**Isocitrate dehydrogenase (tca-5), Neurospora crassa**

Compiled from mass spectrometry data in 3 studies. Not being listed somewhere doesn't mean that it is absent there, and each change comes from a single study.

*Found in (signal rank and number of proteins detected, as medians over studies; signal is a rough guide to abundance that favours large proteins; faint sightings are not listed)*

  mycelium [rank 65 of 3600 (1 study)]
  conidia [rank 82 of 3600 (1 study)]
  cultured cells [rank 79 of 3200 (2 studies, 76 to 82)]